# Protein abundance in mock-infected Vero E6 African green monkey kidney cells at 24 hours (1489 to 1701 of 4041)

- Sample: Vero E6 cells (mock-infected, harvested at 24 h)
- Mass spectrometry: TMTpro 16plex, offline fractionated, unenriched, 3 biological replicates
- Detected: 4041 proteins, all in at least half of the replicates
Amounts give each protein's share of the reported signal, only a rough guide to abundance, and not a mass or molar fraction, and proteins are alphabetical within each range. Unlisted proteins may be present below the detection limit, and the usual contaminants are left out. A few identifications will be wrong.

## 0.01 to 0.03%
A0A0D9R302 (Protein kinase domain-containing protein); A0A0D9R6W4 (Ig-like domain-containing protein); A0A0D9R8Q0 (Discs large MAGUK scaffold protein 1); A0A0D9RFY6 (Josephin domain-containing protein); A0A0D9RKR3 (Large ribosomal subunit protein uL29m); A0A0D9RLK7 (V-type proton ATPase subunit D); A0A0D9S640 (Transcription termination factor 2); A0A0D9SDK2 (Nefa_Nip30_N domain-containing protein); A0A0D9SDT2 (ATP synthase peripheral stalk subunit OSCP, mitochondrial); ACO1 (Aconitase 1); ACOT8 (Acyl-CoA thioesterase 8); ACOT9 (Acyl-CoA thioesterase 9); ACP2 (Acid phosphatase 2, lysosomal); ACSL1 (Acyl-CoA synthetase long chain family member 1); ACSL3 (Acyl-CoA synthetase long chain family member 3); ADAR (Adenosine deaminase RNA specific).
ADGRL2 (Adhesion G protein-coupled receptor L2); AIMP2 (Aminoacyl tRNA synthetase complex interacting multifunctional protein 2); AKAP9 (A-kinase anchoring protein 9); ALDH16A1 (Aldehyde dehydrogenase family 16 member A1); AMPD2 (AMP deaminase); AP1B1 (AP complex subunit beta); APPL1 (Adaptor protein, phosphotyrosine interacting with PH domain and leucine zipper 1); ARAP1 (ArfGAP with RhoGAP domain, ankyrin repeat and PH domain 1); ATG5 (Autophagy protein 5); ATP2B4 (Calcium-transporting ATPase); ATRX (ATRX chromatin remodeler); AUP1 (AUP1 lipid droplet regulating VLDL assembly factor); B4GALT1 (Beta-1,4-galactosyltransferase 1); BCAM (Basal cell adhesion molecule (Lutheran blood group)); BCKDHA (2-oxoisovalerate dehydrogenase subunit alpha); BUD23 (BUD23 rRNA methyltransferase and ribosome maturation factor).
CAB39 (Calcium binding protein 39); CAPN2 (Calpain 2); CBX3 (Chromobox 3); CCAR1 (Cell division cycle and apoptosis regulator 1); CCDC124 (Coiled-coil domain containing 124); CCDC50 (Coiled-coil domain containing 50); CDC23 (Cell division cycle 23); CDK13 (Cyclin dependent kinase 13); CDK6 (Cyclin dependent kinase 6); CDK9 (Cyclin dependent kinase 9); CHD1L (Chromodomain helicase DNA binding protein 1 like); CIT (Citron Rho-interacting kinase); CNOT3 (CCR4-NOT transcription complex subunit 3); CNRIP1 (Cannabinoid receptor interacting protein 1); COA7 (Cytochrome c oxidase assembly factor 7 (putative)); COPS5 (COP9 signalosome subunit 5).
COPS7A (COP9 signalosome subunit 7A); CPSF1 (Cleavage and polyadenylation specific factor 1); CPSF2 (Cleavage and polyadenylation specificity factor subunit 2); CS (Citrate synthase); CSNK1G3 (Casein kinase 1 gamma 3); CTTNBP2NL (CTTNBP2 N-terminal like); CWF19L1 (CWF19 like cell cycle control factor 1); DCDC2 (Doublecortin domain containing 2); DDB2 (Damage specific DNA binding protein 2); DDX52 (DExD-box helicase 52); DHCR7 (7-dehydrocholesterol reductase); DHODH (Dihydroorotate dehydrogenase (quinone), mitochondrial); DLD (Dihydrolipoyl dehydrogenase); DNAAF5 (Dynein axonemal assembly factor 5); DNASE1L1 (Deoxyribonuclease); DOCK10 (Dedicator of cytokinesis 10).
EDC4 (Enhancer of mRNA decapping 4); EIF2B5 (Eukaryotic translation initiation factor 2B subunit epsilon); EIF5 (Eukaryotic translation initiation factor 5); ELAC2 (ElaC ribonuclease Z 2); ELP2 (Elongator acetyltransferase complex subunit 2); EMC2 (ER membrane protein complex subunit 2); ENOSF1 (Enolase superfamily member 1); ERCC6 (ERCC excision repair 6, chromatin remodeling factor); EXOSC9 (Exosome component 9); EYA3 (Eyes absent homolog); FAF2 (Fas associated factor family member 2); FAM91A1 (Family with sequence similarity 91 member A1); FASTKD2 (FAST kinase domains 2); FECH (Ferrochelatase); FKBP10 (Peptidylprolyl isomerase); FMR1 (Fragile X mental retardation 1).
FOSL2 (FOS like 2, AP-1 transcription factor subunit); FYTTD1 (Forty-two-three domain containing 1); GCLM (Glutamate-cysteine ligase modifier subunit); GFM2 (Ribosome-releasing factor 2, mitochondrial); GOLGA1 (Golgin A1); GPATCH11 (G-patch domain containing 11); GPATCH4 (G-patch domain containing 4); GRHPR (Glyoxylate and hydroxypyruvate reductase); GTF2H1 (General transcription factor IIH subunit 1); GTF3C5 (General transcription factor IIIC subunit 5); H2AFX (Histone H2A); HCCS (Cytochrome c heme lyase); HDHD5 (Haloacid dehalogenase like hydrolase domain containing 5); HEATR1 (HEAT repeat containing 1); HEXIM1 (HEXIM P-TEFb complex subunit 1); HNRNPR (Heterogeneous nuclear ribonucleoprotein R).
HSPG2 (Heparan sulfate proteoglycan 2); IFT140 (Intraflagellar transport 140); IGBP1 (Immunoglobulin binding protein 1); INTS9 (Integrator complex subunit 9); IPO5 (Importin 5); IRF3 (Interferon regulatory factor 3); ITCH (E3 ubiquitin-protein ligase); KANK2 (KN motif and ankyrin repeat domains 2); KIF3B (Kinesin-like protein); KPNA4 (Importin subunit alpha); KYAT3 (Kynurenine aminotransferase 3); LAP3 (Leucine aminopeptidase 3); LARS (Leucyl-tRNA synthetase); LARS2 (Leucyl-tRNA synthetase 2, mitochondrial); LMCD1 (LIM and cysteine rich domains 1); MARC2 (Mitochondrial amidoxime reducing component 2).
MEPCE (Methylphosphate capping enzyme); MIA3 (MIA SH3 domain ER export factor 3); MRPL17 (Mitochondrial ribosomal protein L17); MRPL4 (Mitochondrial ribosomal protein L4); MRPS21 (Mitochondrial ribosomal protein S21); MTHFD1L (Methylenetetrahydrofolate dehydrogenase (NADP+ dependent) 1 like); MTHFD2 (Uncharacterized protein); MTM1 (Myotubularin 1); MTMR9 (Myotubularin related protein 9); MYCBP (MYC binding protein); MYO5A (Myosin VA); NAE1 (NEDD8-activating enzyme E1 regulatory subunit); NAP1L1 (Nucleosome assembly protein 1 like 1); NGLY1 (N-glycanase 1); NOC3L (Nucleolar complex protein 3 homolog); NOP9 (NOP9 nucleolar protein).
NSUN5 (NOP2/Sun RNA methyltransferase 5); NUB1 (Negative regulator of ubiquitin like proteins 1); NUDCD1 (NudC domain containing 1); NUP188 (Nucleoporin 188); OGDHL (Oxoglutarate dehydrogenase like); OTUD4 (OTU deubiquitinase 4); PACS1 (Phosphofurin acidic cluster sorting protein 1); PARP3 (Poly [ADP-ribose] polymerase); PAXBP1 (PAX3 and PAX7 binding protein 1); PAXX (PAXX non-homologous end joining factor); PCM1 (Pericentriolar material 1); PDHA2 (Pyruvate dehydrogenase E1 component subunit alpha); PDXK (Pyridoxal kinase); PEG10 (Paternally expressed 10); PEX11B (Peroxisomal biogenesis factor 11 beta); PEX14 (Peroxisomal biogenesis factor 14).
PIK3C3 (Phosphatidylinositol 3-kinase catalytic subunit type 3); PLCD1 (Phosphoinositide phospholipase C); PLOD3 (Procollagen-lysine,2-oxoglutarate 5-dioxygenase 3); PLPP1 (Phospholipid phosphatase 1); POLR2J (RNA polymerase II subunit J); PPP1R10 (Protein phosphatase 1 regulatory subunit 10); PPP1R21 (Protein phosphatase 1 regulatory subunit 21); PPP4R1 (Protein phosphatase 4 regulatory subunit 1); PPWD1 (Peptidylprolyl isomerase domain and WD repeat containing 1); PRKAR1A (Protein kinase cAMP-dependent type I regulatory subunit alpha); PRPF31 (Pre-mRNA processing factor 31); PSAT1 (Phosphoserine aminotransferase); PTPN23 (Protein tyrosine phosphatase non-receptor type 23); PTPN3 (Tyrosine-protein phosphatase non-receptor type); PTTG1IP (PTTG1 interacting protein); RAF1 (Raf-1 proto-oncogene, serine/threonine kinase).
RAI14 (Retinoic acid induced 14); RASSF8 (Ras association domain family member 8); RB1CC1 (RB1 inducible coiled-coil 1); RBM39 (RNA binding motif protein 39); RECQL5 (ATP-dependent DNA helicase); RGS3 (Regulator of G protein signaling 3); RIOK1 (Serine/threonine-protein kinase RIO1); RNASEH2A (Ribonuclease); RNMT (mRNA cap guanine-N7 methyltransferase); RPL22L1 (Ribosomal protein L22 like 1); RTL1 (Retrotransposon Gag like 1); RUNX2 (Runt-related transcription factor); SCAF8 (SR-related CTD associated factor 8); SDHAF2 (Succinate dehydrogenase assembly factor 2, mitochondrial); SEPTIN10 (Septin 10); SETD3 (Protein-histidine N-methyltransferase).
SH3PXD2B (SH3 and PX domains 2B); SLBP (Stem-loop binding protein); SLC25A10 (Mitochondrial dicarboxylate carrier); SLC25A13 (Solute carrier family 25 member 13); SLC4A4 (Anion exchange protein); SLC4A7 (Anion exchange protein); SLC9A3R1 (Na(+)/H(+) exchange regulatory cofactor NHE-RF); SMARCC1 (SWI/SNF related, matrix associated, actin dependent regulator of chromatin subfamily c member 1); SMARCC2 (SWI/SNF related, matrix associated, actin dependent regulator of chromatin subfamily c member 2); SNTB1 (Syntrophin beta 1); SNX15 (Sorting nexin 15); SRP54 (Signal recognition particle 54 kDa protein); STARD13 (StAR related lipid transfer domain containing 13); STAU1 (Staufen double-stranded RNA binding protein 1); STK38 (Non-specific serine/threonine protein kinase); STRN4 (Striatin 4).
STX4 (Syntaxin 4); STX7 (Syntaxin 7); SUPT6H (Transcription elongation factor spt6); SURF2 (Surfeit 2); SYNM (Synemin); TASOR (Transcription activation suppressor); TBC1D15 (TBC1 domain family member 15); TBL2 (Transducin beta like 2); TFE3 (Transcription factor binding to IGHM enhancer 3); TIPRL (TOR signaling pathway regulator); TMEM205 (Transmembrane protein 205); TMEM43 (Transmembrane protein 43); TMX1 (Thioredoxin related transmembrane protein 1); TRA2B (Transformer 2 beta homolog); TRIM26 (Tripartite motif containing 26); TRMT61B (tRNA methyltransferase 61B).
TSEN2 (tRNA-splicing endonuclease subunit Sen2); TXLNG (Taxilin gamma); UTP3 (UTP3 small subunit processome component); UTP6 (UTP6 small subunit processome component); WARS (Tryptophanyl-tRNA synthetase).